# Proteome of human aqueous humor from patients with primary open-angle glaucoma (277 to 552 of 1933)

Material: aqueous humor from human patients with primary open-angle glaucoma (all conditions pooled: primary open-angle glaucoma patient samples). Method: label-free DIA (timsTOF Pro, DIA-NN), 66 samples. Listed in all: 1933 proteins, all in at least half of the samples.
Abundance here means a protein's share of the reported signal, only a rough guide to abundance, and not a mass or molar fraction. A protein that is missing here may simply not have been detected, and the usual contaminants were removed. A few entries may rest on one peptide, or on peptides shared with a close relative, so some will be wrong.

277. ABI3BP, Target of Nesh-SH3 — 0.045%
278. FGB, Fibrinogen beta chain — 0.044%
279. C5, Complement C5 — 0.044%
280. IGKJ1, Immunoglobulin kappa joining 1 — 0.043%, found in 63 of 66
281. PFN1, Profilin-1 — 0.043%
282. LCP1, Plastin-2 — 0.043%
283. SORCS1, VPS10 domain-containing receptor SorCS1 — 0.042%
284. CREG1, Protein CREG1 — 0.042%
285. RNASE4, Ribonuclease 4 — 0.042%
286. IGHV1-3, Immunoglobulin heavy variable 1-3 — 0.042%, found in 62 of 66
287. CNDP1, Beta-Ala-His dipeptidase — 0.041%
288. TPI1, Triosephosphate isomerase — 0.041%
289. FETUB, Fetuin-B — 0.041%, found in 65 of 66
290. MMP2, 72 kDa type IV collagenase — 0.041%, found in 65 of 66
291. LAMP1, Lysosome-associated membrane glycoprotein 1 — 0.041%
292. CALR, Calreticulin — 0.041%
293. IGLV3-19, Immunoglobulin lambda variable 3-19 — 0.041%
294. APCS, Serum amyloid P-component — 0.04%
295. PAM, Peptidyl-glycine alpha-amidating monooxygenase — 0.04%
296. GAPDH, Glyceraldehyde-3-phosphate dehydrogenase — 0.04%
297. PON3, Serum paraoxonase/lactonase 3 — 0.04%, found in 65 of 66
298. GM2A, Ganglioside GM2 activator — 0.04%
299. CCN2, CCN family member 2 — 0.04%
300. C8G, Complement component C8 gamma chain — 0.04%
301. RNASET2, Ribonuclease T2 — 0.039%
302. MDK, Midkine — 0.039%
303. ENO3, Beta-enolase — 0.038%, found in 33 of 66
304. S100A4, Protein S100-A4 — 0.038%, found in 64 of 66
305. GPR37L1, G-protein coupled receptor 37-like 1 — 0.038%, found in 65 of 66
306. PTPRG, Receptor-type tyrosine-protein phosphatase gamma — 0.038%
307. COL2A1, Collagen alpha-1(II) chain — 0.038%
308. C7, Complement component C7 — 0.038%
309. C8B, Complement component C8 beta chain — 0.038%
310. PPIB, Peptidyl-prolyl cis-trans isomerase B — 0.038%
311. GSTP1, Glutathione S-transferase P — 0.037%
312. PKM, Pyruvate kinase PKM — 0.037%
313. MAN1A1, Mannosyl-oligosaccharide 1,2-alpha-mannosidase IA — 0.037%
314. IGLV6-57, Immunoglobulin lambda variable 6-57 — 0.037%, found in 65 of 66
315. COL6A1, Collagen alpha-1(VI) chain — 0.037%
316. TXN, Thioredoxin — 0.037%
317. TKT, Transketolase — 0.037%
318. CTSZ, Cathepsin Z — 0.036%, found in 65 of 66
319. EPDR1, Mammalian ependymin-related protein 1 — 0.036%
320. FUCA2, Plasma alpha-L-fucosidase — 0.036%
321. NAGA, Alpha-N-acetylgalactosaminidase — 0.035%
322. IGHV2-70D, Immunoglobulin heavy variable 2-70D — 0.035%, found in 57 of 66
323. ATP6AP1, V-type proton ATPase subunit S1 — 0.035%, found in 65 of 66
324. CADM4, Cell adhesion molecule 4 — 0.035%
325. SIAE, Sialate O-acetylesterase — 0.034%
326. GOLM1, Golgi membrane protein 1 — 0.033%
327. FN1, Fibronectin — 0.033%
328. HSPA5, Endoplasmic reticulum chaperone BiP — 0.033%
329. CDHR1, Cadherin-related family member 1 — 0.033%
330. CPQ, Carboxypeptidase Q — 0.033%
331. PRDX2, Peroxiredoxin-2 — 0.033%
332. MEGF10, Multiple epidermal growth factor-like domains protein 10 — 0.033%
333. SDF4, 45 kDa calcium-binding protein — 0.032%
334. VGF, Neurosecretory protein VGF — 0.032%
335. FUCA1, Tissue alpha-L-fucosidase — 0.032%
336. HTRA1, Serine protease HTRA1 — 0.032%
337. ALDOA, Fructose-bisphosphate aldolase A — 0.031%
338. C6, Complement component C6 — 0.031%, found in 65 of 66
339. OLFM2, Noelin-2 — 0.031%, found in 65 of 66
340. ITM2B, Integral membrane protein 2B — 0.031%
341. IGFALS, Insulin-like growth factor-binding protein complex acid labile subunit — 0.031%
342. TWSG1, Twisted gastrulation protein homolog 1 — 0.03%
343. TUFM, Elongation factor Tu, mitochondrial — 0.03%, found in 58 of 66
344. NECTIN1, Nectin-1 — 0.03%
345. PROCR, Endothelial protein C receptor — 0.029%
346. THY1, Thy-1 membrane glycoprotein — 0.029%
347. CNTN4, Contactin-4 — 0.029%
348. CHL1, Neural cell adhesion molecule L1-like protein — 0.029%
349. HEXA, Beta-hexosaminidase subunit alpha — 0.029%, found in 65 of 66
350. IGHV2-5, Immunoglobulin heavy variable 2-5 — 0.029%, found in 64 of 66
351. IGLV2-8, Immunoglobulin lambda variable 2-8 — 0.029%, found in 60 of 66
352. IGKV1-27, Immunoglobulin kappa variable 1-27 — 0.029%, found in 65 of 66
353. YWHAE, 14-3-3 protein epsilon — 0.029%
354. ANGPTL7, Angiopoietin-related protein 7 — 0.029%
355. F10, Coagulation factor X — 0.029%, found in 65 of 66
356. SCUBE1, Signal peptide, CUB and EGF-like domain-containing protein 1 — 0.029%
357. DSP, Desmoplakin — 0.029%
358. HSPA13, Heat shock 70 kDa protein 13 — 0.029%
359. PAPPA2, Pappalysin-2 — 0.028%
360. GAS6, Growth arrest-specific protein 6 — 0.028%, found in 65 of 66
361. C8A, Complement component C8 alpha chain — 0.028%, found in 65 of 66
362. IGHV3-64D, Immunoglobulin heavy variable 3-64D — 0.028%
363. DBI, Acyl-CoA-binding protein — 0.028%
364. CSF1R, Macrophage colony-stimulating factor 1 receptor — 0.028%
365. IGLV5-45, Immunoglobulin lambda variable 5-45 — 0.028%, found in 65 of 66
366. ANXA2, Annexin A2 — 0.028%
367. IGHV4-28, Immunoglobulin heavy variable 4-28 — 0.028%, found in 60 of 66
368. COL1A1, Collagen alpha-1(I) chain — 0.027%
369. HEXB, Beta-hexosaminidase subunit beta — 0.027%
370. JCHAIN, Immunoglobulin J chain — 0.027%
371. CA2, Carbonic anhydrase 2 — 0.027%
372. LOX, Protein-lysine 6-oxidase — 0.026%, found in 64 of 66
373. SIRPA, Tyrosine-protein phosphatase non-receptor type substrate 1 — 0.026%
374. FGFR1, Fibroblast growth factor receptor 1 — 0.026%
375. SELL, L-selectin — 0.025%
376. EFEMP2, EGF-containing fibulin-like extracellular matrix protein 2 — 0.025%
377. FGFBP2, Fibroblast growth factor-binding protein 2 — 0.025%
378. SEMA4B, Semaphorin-4B — 0.025%, found in 65 of 66
379. RELN, Reelin — 0.025%
380. GALNT10, Polypeptide N-acetylgalactosaminyltransferase 10 — 0.025%, found in 65 of 66
381. CST6, Cystatin-M — 0.025%
382. S100A6, Protein S100-A6 — 0.025%, found in 65 of 66
383. GPI, Glucose-6-phosphate isomerase — 0.025%
384. IGHM, Immunoglobulin heavy constant mu — 0.024%
385. FSTL5, Follistatin-related protein 5 — 0.024%, found in 65 of 66
386. IGLV1-36, Immunoglobulin lambda variable 1-36 — 0.024%, found in 65 of 66
387. PARK7, Parkinson disease protein 7 — 0.024%
388. CLSTN2, Calsyntenin-2 — 0.024%, found in 65 of 66
389. CPVL, Probable serine carboxypeptidase CPVL — 0.024%, found in 65 of 66
390. CDH13, Cadherin-13 — 0.024%
391. RNASE6, Ribonuclease K6 — 0.024%
392. SEMA3B, Semaphorin-3B — 0.024%
393. NELL2, Protein kinase C-binding protein NELL2 — 0.024%, found in 65 of 66
394. CRISP3, Cysteine-rich secretory protein 3 — 0.024%, found in 61 of 66
395. MSN, Moesin — 0.024%
396. CSPG5, Chondroitin sulfate proteoglycan 5 — 0.024%, found in 63 of 66
397. SH3BGRL3, SH3 domain-binding glutamic acid-rich-like protein 3 — 0.024%
398. KLKB1, Plasma kallikrein — 0.023%, found in 65 of 66
399. APOM, Apolipoprotein M — 0.023%, found in 65 of 66
400. HYI, Putative hydroxypyruvate isomerase — 0.023%, found in 56 of 66
401. NRXN2, Neurexin-2 — 0.023%, found in 65 of 66
402. LTBP1, Latent-transforming growth factor beta-binding protein 1 — 0.023%, found in 65 of 66
403. OLFM1, Noelin — 0.023%
404. IL6ST, Interleukin-6 receptor subunit beta — 0.023%
405. COL9A1, Collagen alpha-1(IX) chain — 0.022%, found in 63 of 66
406. KERA, Keratocan — 0.022%
407. CTSH, Pro-cathepsin H — 0.022%
408. APOC3, Apolipoprotein C-III — 0.022%, found in 65 of 66
409. COL4A2, Collagen alpha-2(IV) chain — 0.022%
410. HYOU1, Hypoxia up-regulated protein 1 — 0.022%
411. IGKV1-16, Immunoglobulin kappa variable 1-16 — 0.021%
412. OMD, Osteomodulin — 0.021%, found in 65 of 66
413. NPTX1, Neuronal pentraxin-1 — 0.021%, found in 65 of 66
414. THBS4, Thrombospondin-4 — 0.021%, found in 65 of 66
415. PTPRZ1, Receptor-type tyrosine-protein phosphatase zeta — 0.021%, found in 65 of 66
416. CALM1/CALM2/CALM3, Calmodulin-1 — 0.021%
417. MDH1, Malate dehydrogenase, cytoplasmic — 0.021%
418. PLD3, 5'-3' exonuclease PLD3 — 0.02%
419. EFNB2, Ephrin-B2 — 0.02%
420. FAM174A, Membrane protein FAM174A — 0.02%, found in 54 of 66
421. MYDGF, Myeloid-derived growth factor — 0.02%, found in 64 of 66
422. PRG4, Proteoglycan 4 — 0.02%
423. ARSB, Arylsulfatase B — 0.02%
424. LGALS1, Galectin-1 — 0.02%
425. PRSS35, Inactive serine protease 35 — 0.02%, found in 65 of 66
426. NID2, Nidogen-2 — 0.02%, found in 65 of 66
427. SELENBP1, Methanethiol oxidase — 0.02%
428. CNTFR, Ciliary neurotrophic factor receptor subunit alpha — 0.02%
429. PCSK1N, ProSAAS — 0.02%
430. LDHA, L-lactate dehydrogenase A chain — 0.02%
431. VSTM2B, V-set and transmembrane domain-containing protein 2B — 0.02%
432. IGKV6D-21, Immunoglobulin kappa variable 6D-21 — 0.02%, found in 64 of 66
433. FCGR3A, Low affinity immunoglobulin gamma Fc region receptor III-A — 0.02%
434. PGAM1, Phosphoglycerate mutase 1 — 0.019%
435. NHLRC3, NHL repeat-containing protein 3 — 0.019%
436. CADM3, Cell adhesion molecule 3 — 0.019%
437. PRCP, Lysosomal Pro-X carboxypeptidase — 0.019%
438. PRDX1, Peroxiredoxin-1 — 0.019%
439. TMEM132A, Transmembrane protein 132A — 0.019%, found in 65 of 66
440. GOLIM4, Golgi integral membrane protein 4 — 0.019%, found in 65 of 66
441. ISLR, Immunoglobulin superfamily containing leucine-rich repeat protein — 0.019%, found in 65 of 66
442. H2AC21, Histone H2A type 2-B — 0.019%, found in 64 of 66
443. JAM3, Junctional adhesion molecule C — 0.019%
444. CD55, Complement decay-accelerating factor — 0.019%
445. MSLN, Mesothelin — 0.019%
446. COTL1, Coactosin-like protein — 0.019%
447. ICOSLG, ICOS ligand — 0.019%
448. ANXA5, Annexin A5 — 0.019%
449. CSTB, Cystatin-B — 0.018%
450. IGHV3-23, Immunoglobulin heavy variable 3-23 — 0.018%, found in 65 of 66
451. RARRES1, Retinoic acid receptor responder protein 1 — 0.018%, found in 65 of 66
452. COL6A3, Collagen alpha-3(VI) chain — 0.018%
453. NGFR, Tumor necrosis factor receptor superfamily member 16 — 0.018%, found in 65 of 66
454. OMG, Oligodendrocyte-myelin glycoprotein — 0.018%
455. SMPDL3A, Cyclic GMP-AMP phosphodiesterase SMPDL3A — 0.018%
456. HABP2, Factor VII-activating protease — 0.018%, found in 65 of 66
457. CDH5, Cadherin-5 — 0.018%
458. MINPP1, Multiple inositol polyphosphate phosphatase 1 — 0.018%, found in 65 of 66
459. CTSF, Cathepsin F — 0.018%, found in 65 of 66
460. PRAP1, Proline-rich acidic protein 1 — 0.018%
461. PLXNB2, Plexin-B2 — 0.018%, found in 65 of 66
462. C1RL, Complement C1r subcomponent-like protein — 0.018%, found in 65 of 66
463. LYNX1, Ly-6/neurotoxin-like protein 1 — 0.018%, found in 60 of 66
464. S100A8, Protein S100-A8 — 0.018%
465. PRKCSH, Glucosidase 2 subunit beta — 0.018%
466. BASP1, Brain acid soluble protein 1 — 0.017%, found in 65 of 66
467. S100A9, Protein S100-A9 — 0.017%
468. B4GALT1, Beta-1,4-galactosyltransferase 1 — 0.017%, found in 65 of 66
469. LBP, Lipopolysaccharide-binding protein — 0.017%, found in 65 of 66
470. GOT1, Aspartate aminotransferase, cytoplasmic — 0.017%
471. BCAN, Brevican core protein — 0.017%
472. SEZ6L2, Seizure 6-like protein 2 — 0.017%
473. SCG5, Neuroendocrine protein 7B2 — 0.017%
474. NTNG1, Netrin-G1 — 0.017%
475. RCN1, Reticulocalbin-1 — 0.017%
476. GALC, Galactocerebrosidase — 0.017%
477. PTPRS, Receptor-type tyrosine-protein phosphatase S — 0.017%
478. VCAN, Versican core protein — 0.017%
479. CDH1, Cadherin-1 — 0.017%
480. CFP, Properdin — 0.017%
481. IGHV1-69, Immunoglobulin heavy variable 1-69 — 0.017%, found in 62 of 66
482. MIF, Macrophage migration inhibitory factor — 0.017%, found in 60 of 66
483. GOLM2, Protein GOLM2 — 0.016%
484. CFL1, Cofilin-1 — 0.016%
485. SERPINE3, Serpin E3 — 0.016%
486. NID1, Nidogen-1 — 0.016%
487. CA1, Carbonic anhydrase 1 — 0.016%
488. SLC3A2, Amino acid transporter heavy chain SLC3A2 — 0.016%
489. APOL1, Apolipoprotein L1 — 0.016%, found in 64 of 66
490. IGKV2-29, Immunoglobulin kappa variable 2-29 — 0.016%, found in 47 of 66
491. ARG1, Arginase-1 — 0.016%
492. CANT1, Soluble calcium-activated nucleotidase 1 — 0.016%
493. CA11, Carbonic anhydrase-related protein 11 — 0.016%
494. GRN, Progranulin — 0.016%
495. IGHV1-2, Immunoglobulin heavy variable 1-2 — 0.016%, found in 63 of 66
496. SEMA6A, Semaphorin-6A — 0.016%, found in 65 of 66
497. MCAM, Cell surface glycoprotein MUC18 — 0.016%
498. VSIG4, V-set and immunoglobulin domain-containing protein 4 — 0.016%
499. ESAM, Endothelial cell-selective adhesion molecule — 0.016%
500. F11, Coagulation factor XI — 0.016%, found in 62 of 66
501. CRP, C-reactive protein — 0.016%
502. CDON, Cell adhesion molecule-related/down-regulated by oncogenes — 0.016%, found in 65 of 66
503. TIMP3, Metalloproteinase inhibitor 3 — 0.016%, found in 65 of 66
504. PTPRD, Receptor-type tyrosine-protein phosphatase delta — 0.016%
505. SDC4, Syndecan-4 — 0.016%, found in 64 of 66
506. LYVE1, Lymphatic vessel endothelial hyaluronic acid receptor 1 — 0.015%
507. SUMF2, Inactive C-alpha-formylglycine-generating enzyme 2 — 0.015%
508. IGHV4-30-2, Immunoglobulin heavy variable 4-30-2 — 0.015%, found in 52 of 66
509. BTN2A2/BTN2A1, Butyrophilin subfamily 2 member A2 — 0.015%, found in 62 of 66
510. SEMA3F, Semaphorin-3F — 0.015%, found in 65 of 66
511. SEMA3A, Semaphorin-3A — 0.015%, found in 65 of 66
512. DSG2, Desmoglein-2 — 0.015%
513. PRR4, Proline-rich protein 4 — 0.015%, found in 46 of 66
514. ALDH1A1, Aldehyde dehydrogenase 1A1 — 0.015%
515. LRP8, Low-density lipoprotein receptor-related protein 8 — 0.015%
516. NME1, Nucleoside diphosphate kinase A — 0.015%
517. COCH, Cochlin — 0.015%
518. CLSTN3, Calsyntenin-3 — 0.015%
519. PPIC, Peptidyl-prolyl cis-trans isomerase C — 0.015%, found in 61 of 66
520. MAN1C1, Mannosyl-oligosaccharide 1,2-alpha-mannosidase IC — 0.015%, found in 65 of 66
521. CA14, Carbonic anhydrase 14 — 0.015%, found in 64 of 66
522. CLUL1, Clusterin-like protein 1 — 0.015%, found in 65 of 66
523. NEU1, Sialidase-1 — 0.015%, found in 65 of 66
524. PIANP, PILR alpha-associated neural protein — 0.015%, found in 64 of 66
525. LGALS3, Galectin-3 — 0.015%
526. F9, Coagulation factor IX — 0.015%, found in 65 of 66
527. P4HB, Protein disulfide-isomerase — 0.015%
528. LGMN, Legumain — 0.014%
529. CARTPT, Cocaine- and amphetamine-regulated transcript protein — 0.014%
530. IL1RAP, Interleukin-1 receptor accessory protein — 0.014%, found in 65 of 66
531. PLA2G15, Lysosomal phospholipase A and acyltransferase — 0.014%, found in 65 of 66
532. RBP1, Retinol-binding protein 1 — 0.014%
533. IGLV3-10, Immunoglobulin lambda variable 3-10 — 0.014%
534. PGK1, Phosphoglycerate kinase 1 — 0.014%
535. CTSS, Cathepsin S — 0.014%
536. IGLV5-39, Immunoglobulin lambda variable 5-39 — 0.014%, found in 64 of 66
537. PLOD1, Procollagen-lysine,2-oxoglutarate 5-dioxygenase 1 — 0.014%, found in 65 of 66
538. LGI1, Leucine-rich glioma-inactivated protein 1 — 0.014%, found in 57 of 66
539. GAA, Lysosomal alpha-glucosidase — 0.014%
540. LRP1, Prolow-density lipoprotein receptor-related protein 1 — 0.014%
541. IGHV3-72, Immunoglobulin heavy variable 3-72 — 0.014%
542. LRIT1, Leucine-rich repeat, immunoglobulin-like domain and transmembrane domain-containing protein 1 — 0.014%, found in 65 of 66
543. ADAM9, Disintegrin and metalloproteinase domain-containing protein 9 — 0.014%
544. NPTX2, Neuronal pentraxin-2 — 0.014%, found in 65 of 66
545. ARSA, Arylsulfatase A — 0.014%
546. ZG16, Zymogen granule membrane protein 16 — 0.014%, found in 65 of 66
547. HSPA8, Heat shock cognate 71 kDa protein — 0.014%
548. TUBA1C, Tubulin alpha-1C chain — 0.013%, found in 64 of 66
549. NAGLU, Alpha-N-acetylglucosaminidase — 0.013%
550. CDH6, Cadherin-6 — 0.013%
551. MEGF8, Multiple epidermal growth factor-like domains protein 8 — 0.013%
552. BCHE, Cholinesterase — 0.013%